# Gallus gallus Cullin 4B (CUL4B) [A0A1D5P7M3]

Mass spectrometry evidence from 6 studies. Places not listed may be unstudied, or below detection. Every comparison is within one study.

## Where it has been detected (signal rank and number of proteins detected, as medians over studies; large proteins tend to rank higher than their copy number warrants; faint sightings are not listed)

bursa of Fabricius (Gallus gallus with Reticuloendotheliosis virus) | rank 880 of 5600 (1 study)
DT40 cells | rank 1100 of 5100 (2 studies, 980 to 1200)
chondrogenic micromass culture | rank 2200 of 5900 (1 study)
brain | rank 2300 of 6300 (1 study)
midbrain | rank 2300 of 5800 (1 study)

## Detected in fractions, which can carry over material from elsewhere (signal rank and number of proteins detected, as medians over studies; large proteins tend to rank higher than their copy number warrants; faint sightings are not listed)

DT40 cells, chromatin | rank 1600 of 5700 (1 study)